Pseudomonas aeruginosa mucB Sigma factor AlgU regulatory protein MucB [P38108]

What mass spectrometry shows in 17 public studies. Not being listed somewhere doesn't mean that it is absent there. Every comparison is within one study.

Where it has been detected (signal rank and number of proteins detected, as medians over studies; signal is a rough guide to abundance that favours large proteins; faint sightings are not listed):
- cultured cells  #790 of 2800 (14 studies, middle half 620 to 900)
- cultured cells (Pseudomonas aeruginosa with Pseudomonas phage WCHPA-P1)  #1100 of 3400 (1 study)
- cultured cells (Pseudomonas aeruginosa with Pseudomonas phage phiKZ)  #1100 of 3000 (2 studies, 920 to 1300)
- pellicle biofilm  #990 of 1800 (1 study)

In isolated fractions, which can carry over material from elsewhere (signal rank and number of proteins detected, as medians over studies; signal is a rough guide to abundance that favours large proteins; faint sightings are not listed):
- cultured cells, membranes  #720 of 3600 (1 study)

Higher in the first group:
- Pseudomonas aeruginosa clinical isolate LESB58 grown in cation-adjusted Mueller-Hinton broth | hydrogen peroxide (2 h) vs untreated 2 h control | 1.6x (n=4)

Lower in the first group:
- Pseudomonas aeruginosa UCBPP-PA14 cells in MOPS minimal medium | nutrient-replete growth vs 48 h nitrogen starvation | 3.1x (n=4)